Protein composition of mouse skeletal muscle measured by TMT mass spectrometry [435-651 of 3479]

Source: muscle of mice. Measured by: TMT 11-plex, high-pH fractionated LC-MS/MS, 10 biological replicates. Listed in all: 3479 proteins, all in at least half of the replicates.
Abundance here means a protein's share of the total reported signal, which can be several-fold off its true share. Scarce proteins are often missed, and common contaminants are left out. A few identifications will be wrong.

{"rank": 435, "gene name": "Pebp1", "description": "MCG7941, isoform CRA_f", "share (ppm)": 270}
{"rank": 436, "gene name": "Rpl13", "description": "Large ribosomal subunit protein eL13", "share (ppm)": 270}
{"rank": 437, "gene name": "Rps10", "description": "Small ribosomal subunit protein eS10", "share (ppm)": 270}
{"rank": 438, "gene name": "Scp2", "description": "Sterol carrier protein 2", "share (ppm)": 270}
{"rank": 439, "gene name": "Npm1", "description": "Nucleophosmin", "share (ppm)": 270}
{"rank": 440, "gene name": "Hnrnpa3", "description": "Heterogeneous nuclear ribonucleoprotein A3", "share (ppm)": 270}
{"rank": 441, "gene name": "Lonp1", "description": "Lon protease homolog, mitochondrial", "share (ppm)": 270}
{"rank": 442, "gene name": "Jsrp1", "description": "Junctional sarcoplasmic reticulum protein 1", "share (ppm)": 270}
{"rank": 443, "gene name": "Rps6", "description": "40S ribosomal protein S6", "share (ppm)": 270}
{"rank": 444, "gene name": "Vapb", "description": "Vesicle-associated membrane protein, associated protein B and C", "share (ppm)": 270}
{"rank": 445, "gene name": "Fgb", "description": "Fibrinogen, B beta polypeptide, isoform CRA_a", "share (ppm)": 270}
{"rank": 446, "gene name": "Canx", "description": "Uncharacterized protein", "share (ppm)": 270}
{"rank": 447, "gene name": "Fkbp3", "description": "Peptidyl-prolyl cis-trans isomerase FKBP3", "share (ppm)": 270}
{"rank": 448, "gene name": "Psma7", "description": "Proteasome subunit alpha type", "share (ppm)": 270}
{"rank": 449, "gene name": "Gm20431", "description": "Predicted gene 20431", "share (ppm)": 270}
{"rank": 450, "gene name": "Cyc1", "description": "Cytochrome c1, heme protein, mitochondrial", "share (ppm)": 270}
{"rank": 451, "gene name": "Rtcb", "description": "RNA-splicing ligase RtcB homolog", "share (ppm)": 260}
{"rank": 452, "gene name": "Psmd11", "description": "MCG19050, isoform CRA_d", "share (ppm)": 260}
{"rank": 453, "gene name": "Pa2g4", "description": "Proliferation-associated protein 2G4", "share (ppm)": 260}
{"rank": 454, "gene name": "Capn3", "description": "Calpain-3", "share (ppm)": 260}
{"rank": 455, "gene name": "Dctn1", "description": "Dynactin subunit 1", "share (ppm)": 260}
{"rank": 456, "gene name": "Lap3", "description": "Cytosol aminopeptidase", "share (ppm)": 260}
{"rank": 457, "gene name": "Jph2", "description": "Junctophilin-2", "share (ppm)": 260}
{"rank": 458, "gene name": "Cab39", "description": "Calcium-binding protein 39", "share (ppm)": 260}
{"rank": 459, "gene name": "Timm44", "description": "Mitochondrial import inner membrane translocase subunit TIM44", "share (ppm)": 260}
{"rank": 460, "gene name": "Hist1h2af", "description": "Histone H2A type 1-F", "share (ppm)": 260}
{"rank": 461, "gene name": "Pcmt1", "description": "Protein-L-isoaspartate O-methyltransferase", "share (ppm)": 260}
{"rank": 462, "gene name": "Psmd12", "description": "26S proteasome non-ATPase regulatory subunit 12", "share (ppm)": 260}
{"rank": 463, "gene name": "Myh8", "description": "Myosin-8", "share (ppm)": 260}
{"rank": 464, "gene name": "Gstm2", "description": "Glutathione S-transferase Mu 2", "share (ppm)": 260}
{"rank": 465, "gene name": "Qdpr", "description": "Dihydropteridine reductase", "share (ppm)": 260}
{"rank": 466, "gene name": "Col6a2", "description": "Collagen alpha-2(VI) chain", "share (ppm)": 260}
{"rank": 467, "gene name": "Fhl3", "description": "Four and a half LIM domains protein 3", "share (ppm)": 260}
{"rank": 468, "gene name": "Dctn2", "description": "Dynactin 2", "share (ppm)": 260}
{"rank": 469, "gene name": "Cmbl", "description": "Carboxymethylenebutenolidase homolog", "share (ppm)": 260}
{"rank": 470, "gene name": "Rars1", "description": "Arginine--tRNA ligase, cytoplasmic", "share (ppm)": 250}
{"rank": 471, "gene name": "Nampt", "description": "Uncharacterized protein", "share (ppm)": 250}
{"rank": 472, "gene name": "Hibch", "description": "3-hydroxyisobutyryl-CoA hydrolase, mitochondrial", "share (ppm)": 250}
{"rank": 473, "gene name": "Dpt", "description": "Dermatopontin", "share (ppm)": 250}
{"rank": 474, "gene name": "Serpinh1", "description": "Serpin H1", "share (ppm)": 250}
{"rank": 475, "gene name": "Ap1b1", "description": "AP-1 complex subunit beta-1", "share (ppm)": 250}
{"rank": 476, "gene name": "Usp5", "description": "Ubiquitin carboxyl-terminal hydrolase 5", "share (ppm)": 250}
{"rank": 477, "gene name": "Xirp2", "description": "Xin actin-binding repeat-containing protein 2", "share (ppm)": 250}
{"rank": 478, "gene name": "Slc25a5", "description": "ADP/ATP translocase", "share (ppm)": 250}
{"rank": 479, "gene name": "Psmd3", "description": "26S proteasome non-ATPase regulatory subunit 3", "share (ppm)": 250}
{"rank": 480, "gene name": "Camk2d", "description": "Calcium/calmodulin-dependent protein kinase type II subunit delta", "share (ppm)": 250}
{"rank": 481, "gene name": "Hnrnpl", "description": "Heterogeneous nuclear ribonucleoprotein L", "share (ppm)": 250}
{"rank": 482, "gene name": "Dhrs7c", "description": "Dehydrogenase/reductase SDR family member 7C", "share (ppm)": 250}
{"rank": 483, "gene name": "Rps19", "description": "Rps19 protein", "share (ppm)": 250}
{"rank": 484, "gene name": "Pdcd6ip", "description": "Pdcd6ip protein", "share (ppm)": 250}
{"rank": 485, "gene name": "Trap1", "description": "Uncharacterized protein", "share (ppm)": 250}
{"rank": 486, "gene name": "Ankrd2", "description": "Ankyrin repeat domain-containing protein 2", "share (ppm)": 250}
{"rank": 487, "gene name": "Arpc2", "description": "Actin-related protein 2/3 complex subunit 2", "share (ppm)": 250}
{"rank": 488, "gene name": "Esd", "description": "S-formylglutathione hydrolase", "share (ppm)": 250}
{"rank": 489, "gene name": "Psma3", "description": "Proteasome subunit alpha type-3", "share (ppm)": 250}
{"rank": 490, "gene name": "Rpl10a", "description": "Ribosomal protein", "share (ppm)": 250}
{"rank": 491, "gene name": "aco1", "description": "Cytoplasmic aconitase", "share (ppm)": 250}
{"rank": 492, "gene name": "Gart", "description": "Trifunctional purine biosynthetic protein adenosine-3", "share (ppm)": 250}
{"rank": 493, "gene name": "Eml1", "description": "Echinoderm microtubule-associated protein-like 1", "share (ppm)": 250}
{"rank": 494, "gene name": "Myoz3", "description": "Myozenin-3", "share (ppm)": 250}
{"rank": 495, "gene name": "Dpp3", "description": "Dipeptidyl peptidase 3", "share (ppm)": 250}
{"rank": 496, "gene name": "Ddx5", "description": "Uncharacterized protein", "share (ppm)": 250}
{"rank": 497, "gene name": "Tagln2", "description": "Transgelin-2", "share (ppm)": 250}
{"rank": 498, "gene name": "Pacsin3", "description": "Protein kinase C and casein kinase substrate in neurons 3, isoform CRA_a", "share (ppm)": 250}
{"rank": 499, "gene name": "Tns1", "description": "Tensin-1", "share (ppm)": 240}
{"rank": 500, "gene name": "Rps11", "description": "Uncharacterized protein", "share (ppm)": 240}
{"rank": 501, "gene name": "Postn", "description": "Periostin", "share (ppm)": 240}
{"rank": 502, "gene name": "Flnb", "description": "Filamin-B", "share (ppm)": 240}
{"rank": 503, "gene name": "Cbr1", "description": "Carbonyl reductase 1", "share (ppm)": 240}
{"rank": 504, "gene name": "Serbp1", "description": "SERPINE1 mRNA-binding protein 1", "share (ppm)": 240}
{"rank": 505, "gene name": "Rps13", "description": "Small ribosomal subunit protein uS15", "share (ppm)": 240}
{"rank": 506, "gene name": "Rpl8", "description": "Large ribosomal subunit protein uL2", "share (ppm)": 240}
{"rank": 507, "gene name": "Akr1a1", "description": "Aldo-keto reductase family 1 member A1", "share (ppm)": 240}
{"rank": 508, "gene name": "Rrbp1", "description": "Ribosome-binding protein 1", "share (ppm)": 240}
{"rank": 509, "gene name": "Hnrnpd", "description": "Heterogeneous nuclear ribonucleoprotein D, isoform CRA_a", "share (ppm)": 240}
{"rank": 510, "gene name": "Cse1l", "description": "Exportin-2", "share (ppm)": 240}
{"rank": 511, "gene name": "Strap", "description": "Serine/threonine kinase receptor associated protein", "share (ppm)": 240}
{"rank": 512, "gene name": "Gc", "description": "Vitamin D-binding protein", "share (ppm)": 240}
{"rank": 513, "gene name": "Rpl7a", "description": "Rpl7a protein", "share (ppm)": 240}
{"rank": 514, "gene name": "Psmc2", "description": "26S proteasome regulatory subunit 7", "share (ppm)": 240}
{"rank": 515, "gene name": "Ppp1cb", "description": "Serine/threonine-protein phosphatase PP1-beta catalytic subunit", "share (ppm)": 230}
{"rank": 516, "gene name": "Rab1a", "description": "RAB1, member RAS oncogene family, isoform CRA_a", "share (ppm)": 230}
{"rank": 517, "gene name": "Ecpas", "description": "Proteasome adapter and scaffold protein ECM29", "share (ppm)": 230}
{"rank": 518, "gene name": "Mpi", "description": "Mannose-6-phosphate isomerase", "share (ppm)": 230}
{"rank": 519, "gene name": "Macrod1", "description": "ADP-ribose glycohydrolase MACROD1", "share (ppm)": 230}
{"rank": 520, "gene name": "Adh5", "description": "Alcohol dehydrogenase class-3", "share (ppm)": 230}
{"rank": 521, "gene name": "Pdpr", "description": "Pyruvate dehydrogenase phosphatase regulatory subunit, mitochondrial", "share (ppm)": 230}
{"rank": 522, "gene name": "Hrc", "description": "Histidine rich calcium binding protein, isoform CRA_a", "share (ppm)": 230}
{"rank": 523, "gene name": "Rps8", "description": "Small ribosomal subunit protein eS8", "share (ppm)": 230}
{"rank": 524, "gene name": "Gmpr", "description": "GMP reductase 1", "share (ppm)": 230}
{"rank": 525, "gene name": "Gyg", "description": "Glycogenin", "share (ppm)": 230}
{"rank": 526, "gene name": "Ndufa13", "description": "NADH dehydrogenase [ubiquinone] 1 alpha subcomplex subunit 13", "share (ppm)": 230}
{"rank": 527, "gene name": "Anxa1", "description": "Annexin", "share (ppm)": 230}
{"rank": 528, "gene name": "Anxa4", "description": "Annexin A4", "share (ppm)": 230}
{"rank": 529, "gene name": "Gsto1", "description": "Glutathione S-transferase omega-1", "share (ppm)": 230}
{"rank": 530, "gene name": "Myo18a", "description": "Unconventional myosin-XVIIIa", "share (ppm)": 230}
{"rank": 531, "gene name": "Tcp1", "description": "T-complex protein 1 subunit alpha", "share (ppm)": 230}
{"rank": 532, "gene name": "Rps2", "description": "Small ribosomal subunit protein uS5", "share (ppm)": 230}
{"rank": 533, "gene name": "Sept7", "description": "Septin-7", "share (ppm)": 230}
{"rank": 534, "gene name": "Dbi", "description": "Acyl-CoA-binding protein", "share (ppm)": 230}
{"rank": 535, "gene name": "Myoz2", "description": "Myozenin-2", "share (ppm)": 230}
{"rank": 536, "gene name": "Cox6c", "description": "Cytochrome c oxidase subunit 6C", "share (ppm)": 230}
{"rank": 537, "gene name": "Ahsg", "description": "Alpha-2-HS-glycoprotein", "share (ppm)": 230}
{"rank": 538, "gene name": "Svil", "description": "Supervillin", "share (ppm)": 230}
{"rank": 539, "gene name": "Vapa", "description": "Vesicle-associated membrane protein-associated protein A", "share (ppm)": 230}
{"rank": 540, "gene name": "Rps12", "description": "40S ribosomal protein S12", "share (ppm)": 230}
{"rank": 541, "gene name": "Aars", "description": "Alanine--tRNA ligase", "share (ppm)": 220}
{"rank": 542, "gene name": "Plin1", "description": "Perilipin-1", "share (ppm)": 220}
{"rank": 543, "gene name": "Gstm5", "description": "Glutathione S-transferase Mu 5", "share (ppm)": 220}
{"rank": 544, "gene name": "Letm1", "description": "Mitochondrial proton/calcium exchanger protein", "share (ppm)": 220}
{"rank": 545, "gene name": "Rpl31", "description": "MCG126194, isoform CRA_a", "share (ppm)": 220}
{"rank": 546, "gene name": "Iars1", "description": "Isoleucine--tRNA ligase, cytoplasmic", "share (ppm)": 220}
{"rank": 547, "gene name": "Apoa4", "description": "Apolipoprotein A-IV", "share (ppm)": 220}
{"rank": 548, "gene name": "Hp1bp3", "description": "Heterochromatin protein 1-binding protein 3", "share (ppm)": 220}
{"rank": 549, "gene name": "Thop1", "description": "Thimet oligopeptidase", "share (ppm)": 220}
{"rank": 550, "gene name": "Serpinc1", "description": "Antithrombin", "share (ppm)": 220}
{"rank": 551, "gene name": "Ndufs3", "description": "NADH dehydrogenase [ubiquinone] iron-sulfur protein 3, mitochondrial", "share (ppm)": 220}
{"rank": 552, "gene name": "Dstn", "description": "Destrin", "share (ppm)": 220}
{"rank": 553, "gene name": "Tgfbi", "description": "Transforming growth factor, beta induced", "share (ppm)": 220}
{"rank": 554, "gene name": "H1-0", "description": "Histone H1.0", "share (ppm)": 220}
{"rank": 555, "gene name": "Eif3j2", "description": "Eukaryotic translation initiation factor 3 subunit J-B", "share (ppm)": 220}
{"rank": 556, "gene name": "Prr33", "description": "Proline-rich protein 33", "share (ppm)": 220}
{"rank": 557, "gene name": "Psma5", "description": "Proteasome subunit alpha type", "share (ppm)": 220}
{"rank": 558, "gene name": "Psmc5", "description": "Uncharacterized protein", "share (ppm)": 220}
{"rank": 559, "gene name": "Cast", "description": "Calpastatin", "share (ppm)": 220}
{"rank": 560, "gene name": "Wars1", "description": "Tryptophan--tRNA ligase, cytoplasmic", "share (ppm)": 220}
{"rank": 561, "gene name": "Nit2", "description": "Omega-amidase NIT2", "share (ppm)": 220}
{"rank": 562, "gene name": "Rpl29", "description": "Large ribosomal subunit protein eL29", "share (ppm)": 210}
{"rank": 563, "gene name": "Mbnl1", "description": "MKIAA0428 protein", "share (ppm)": 210}
{"rank": 564, "gene name": "Bcat2", "description": "Branched-chain-amino-acid aminotransferase", "share (ppm)": 210}
{"rank": 565, "gene name": "Cops4", "description": "COP9 (Constitutive photomorphogenic) homolog, subunit 4 (Arabidopsis thaliana)", "share (ppm)": 210}
{"rank": 566, "gene name": "Psma4", "description": "Proteasome subunit alpha type-4", "share (ppm)": 210}
{"rank": 567, "gene name": "Dnaja2", "description": "DnaJ homolog subfamily A member 2", "share (ppm)": 210}
{"rank": 568, "gene name": "Lama4", "description": "Laminin subunit alpha-4", "share (ppm)": 210}
{"rank": 569, "gene name": "Macroh2a1", "description": "Core histone macro-H2A.1", "share (ppm)": 210}
{"rank": 570, "gene name": "Txlnb", "description": "Beta-taxilin", "share (ppm)": 210}
{"rank": 571, "gene name": "Acot13", "description": "Acyl-coenzyme A thioesterase 13", "share (ppm)": 210}
{"rank": 572, "gene name": "Anp32a", "description": "Acidic leucine-rich nuclear phosphoprotein 32 family member A", "share (ppm)": 210}
{"rank": 573, "gene name": "Ppp2ca", "description": "Serine/threonine-protein phosphatase 2A catalytic subunit alpha isoform", "share (ppm)": 210}
{"rank": 574, "gene name": "Ppa1", "description": "Uncharacterized protein", "share (ppm)": 210}
{"rank": 575, "gene name": "Cap2", "description": "Adenylyl cyclase-associated protein 2", "share (ppm)": 210}
{"rank": 576, "gene name": "Lta4h", "description": "Leukotriene A-4 hydrolase", "share (ppm)": 210}
{"rank": 577, "gene name": "Vwa5a", "description": "von Willebrand factor A domain-containing protein 5A", "share (ppm)": 210}
{"rank": 578, "gene name": "Asrgl1", "description": "Isoaspartyl peptidase/L-asparaginase", "share (ppm)": 210}
{"rank": 579, "gene name": "Acad9", "description": "Complex I assembly factor ACAD9, mitochondrial", "share (ppm)": 210}
{"rank": 580, "gene name": "Ppp2r2a", "description": "Serine/threonine-protein phosphatase 2A 55 kDa regulatory subunit B", "share (ppm)": 210}
{"rank": 581, "gene name": "Acyp2", "description": "Acylphosphatase-2", "share (ppm)": 210}
{"rank": 582, "gene name": "Dnajb4", "description": "DnaJ homolog subfamily B member 4", "share (ppm)": 210}
{"rank": 583, "gene name": "Eno2", "description": "Uncharacterized protein", "share (ppm)": 210}
{"rank": 584, "gene name": "Cald1", "description": "Caldesmon 1", "share (ppm)": 210}
{"rank": 585, "gene name": "Ctsd", "description": "Uncharacterized protein", "share (ppm)": 210}
{"rank": 586, "gene name": "Ech1", "description": "Delta(3,5)-Delta(2,4)-dienoyl-CoA isomerase, mitochondrial", "share (ppm)": 200}
{"rank": 587, "gene name": "Lcp1", "description": "Uncharacterized protein", "share (ppm)": 200}
{"rank": 588, "gene name": "Myh3", "description": "Myosin-3", "share (ppm)": 200}
{"rank": 589, "gene name": "Fxr1", "description": "RNA-binding protein FXR1", "share (ppm)": 200}
{"rank": 590, "gene name": "Ces1c", "description": "Carboxylesterase 1C", "share (ppm)": 200}
{"rank": 591, "gene name": "Oat", "description": "Ornithine aminotransferase, mitochondrial", "share (ppm)": 200}
{"rank": 592, "gene name": "Ca2", "description": "Carbonic anhydrase 2", "share (ppm)": 200}
{"rank": 593, "gene name": "Actr1a", "description": "Alpha-centractin", "share (ppm)": 200}
{"rank": 594, "gene name": "Pdcd5", "description": "Programmed cell death protein 5", "share (ppm)": 200}
{"rank": 595, "gene name": "Akr1b10", "description": "Aldo-keto reductase family 1, member B10 (aldose reductase)", "share (ppm)": 200}
{"rank": 596, "gene name": "Ahnak2", "description": "AHNAK nucleoprotein 2", "share (ppm)": 200}
{"rank": 597, "gene name": "Mlip", "description": "Muscular LMNA-interacting protein", "share (ppm)": 200}
{"rank": 598, "gene name": "Myl6", "description": "MCG140959, isoform CRA_a", "share (ppm)": 200}
{"rank": 599, "gene name": "Ube2n", "description": "Ubiquitin-conjugating enzyme E2 N", "share (ppm)": 200}
{"rank": 600, "gene name": "Csde1", "description": "MKIAA0885 protein", "share (ppm)": 200}
{"rank": 601, "gene name": "Prkar1a", "description": "Uncharacterized protein", "share (ppm)": 200}
{"rank": 602, "gene name": "Hnrnpul2", "description": "Heterogeneous nuclear ribonucleoprotein U-like protein 2", "share (ppm)": 200}
{"rank": 603, "gene name": "Cct7", "description": "Chaperonin subunit 7 (Eta), isoform CRA_a", "share (ppm)": 200}
{"rank": 604, "gene name": "Ipo5", "description": "Importin-5", "share (ppm)": 200}
{"rank": 605, "gene name": "Rplp2", "description": "Large ribosomal subunit protein P2", "share (ppm)": 200}
{"rank": 606, "gene name": "Eef1b", "description": "Elongation factor 1-beta", "share (ppm)": 200}
{"rank": 607, "gene name": "Tpp2", "description": "Tripeptidyl-peptidase 2", "share (ppm)": 200}
{"rank": 608, "gene name": "Txn", "description": "Thioredoxin", "share (ppm)": 200}
{"rank": 609, "gene name": "Ndufb7", "description": "NADH dehydrogenase [ubiquinone] 1 beta subcomplex subunit 7", "share (ppm)": 200}
{"rank": 610, "gene name": "Akr7a2", "description": "Aflatoxin B1 aldehyde reductase member 2", "share (ppm)": 200}
{"rank": 611, "gene name": "Ndufs5", "description": "MCG5769, isoform CRA_a", "share (ppm)": 200}
{"rank": 612, "gene name": "Tpr", "description": "Nucleoprotein TPR", "share (ppm)": 200}
{"rank": 613, "gene name": "Bzw2", "description": "eIF5-mimic protein 1", "share (ppm)": 200}
{"rank": 614, "gene name": "Ehbp1l1", "description": "EH domain-binding protein 1-like protein 1", "share (ppm)": 200}
{"rank": 615, "gene name": "Sncg", "description": "Gamma-synuclein", "share (ppm)": 200}
{"rank": 616, "gene name": "Ndufab1", "description": "Acyl carrier protein", "share (ppm)": 190}
{"rank": 617, "gene name": "Pgp", "description": "Glycerol-3-phosphate phosphatase", "share (ppm)": 190}
{"rank": 618, "gene name": "Rpl5", "description": "Large ribosomal subunit protein uL18", "share (ppm)": 190}
{"rank": 619, "gene name": "Mmut", "description": "Methylmalonyl-CoA mutase, mitochondrial", "share (ppm)": 190}
{"rank": 620, "gene name": "Dtna", "description": "Dystrobrevin", "share (ppm)": 190}
{"rank": 621, "gene name": "Aimp1", "description": "Aminoacyl tRNA synthase complex-interacting multifunctional protein 1", "share (ppm)": 190}
{"rank": 622, "gene name": "Pccb", "description": "Propionyl-CoA carboxylase beta chain, mitochondrial", "share (ppm)": 190}
{"rank": 623, "gene name": "Tuba1c", "description": "Tubulin alpha chain", "share (ppm)": 190}
{"rank": 624, "gene name": "Eci1", "description": "Enoyl-CoA delta isomerase 1, mitochondrial", "share (ppm)": 190}
{"rank": 625, "gene name": "Prkaca", "description": "cAMP-dependent protein kinase catalytic subunit alpha", "share (ppm)": 190}
{"rank": 626, "gene name": "Col15a1", "description": "Collagen alpha-1(XV) chain", "share (ppm)": 190}
{"rank": 627, "gene name": "Iars2", "description": "Isoleucine--tRNA ligase, mitochondrial", "share (ppm)": 190}
{"rank": 628, "gene name": "Usp15", "description": "Ubiquitin carboxyl-terminal hydrolase 15", "share (ppm)": 190}
{"rank": 629, "gene name": "Col6a6", "description": "Collagen alpha-6(VI) chain", "share (ppm)": 190}
{"rank": 630, "gene name": "Eif2s2", "description": "Eukaryotic translation initiation factor 2 subunit 2", "share (ppm)": 190}
{"rank": 631, "gene name": "E0CYV9", "description": "Uncharacterized protein C4orf54 homolog", "share (ppm)": 190}
{"rank": 632, "gene name": "Rps7", "description": "40S ribosomal protein S7", "share (ppm)": 190}
{"rank": 633, "gene name": "Iqgap1", "description": "MKIAA0051 protein", "share (ppm)": 190}
{"rank": 634, "gene name": "Gspt1", "description": "Eukaryotic peptide chain release factor GTP-binding subunit ERF3A", "share (ppm)": 190}
{"rank": 635, "gene name": "Tacc2", "description": "Transforming acidic coiled-coil-containing protein 2", "share (ppm)": 190}
{"rank": 636, "gene name": "Sorbs2", "description": "NArgBP2", "share (ppm)": 190}
{"rank": 637, "gene name": "Pdia6", "description": "Uncharacterized protein", "share (ppm)": 190}
{"rank": 638, "gene name": "Selenbp1", "description": "Methanethiol oxidase", "share (ppm)": 180}
{"rank": 639, "gene name": "Glrx3", "description": "Glutaredoxin-3", "share (ppm)": 180}
{"rank": 640, "gene name": "Psmd6", "description": "26S proteasome non-ATPase regulatory subunit 6", "share (ppm)": 180}
{"rank": 641, "gene name": "Fbp2", "description": "Uncharacterized protein", "share (ppm)": 180}
{"rank": 642, "gene name": "Prkab2", "description": "5'-AMP-activated protein kinase subunit beta-2", "share (ppm)": 180}
{"rank": 643, "gene name": "Vwa8", "description": "von Willebrand factor A domain-containing protein 8", "share (ppm)": 180}
{"rank": 644, "gene name": "Calu", "description": "Uncharacterized protein", "share (ppm)": 180}
{"rank": 645, "gene name": "Ndufb5", "description": "Uncharacterized protein", "share (ppm)": 180}
{"rank": 646, "gene name": "Rab10", "description": "RAB10, member RAS oncogene family", "share (ppm)": 180}
{"rank": 647, "gene name": "Psmc4", "description": "26S proteasome regulatory subunit 6B", "share (ppm)": 180}
{"rank": 648, "gene name": "Nid2", "description": "Nidogen-2", "share (ppm)": 180}
{"rank": 649, "gene name": "Mat2a", "description": "S-adenosylmethionine synthase", "share (ppm)": 180}
{"rank": 650, "gene name": "Usp14", "description": "Ubiquitin carboxyl-terminal hydrolase 14", "share (ppm)": 180}
{"rank": 651, "gene name": "Cdh13", "description": "Cadherin 13", "share (ppm)": 180}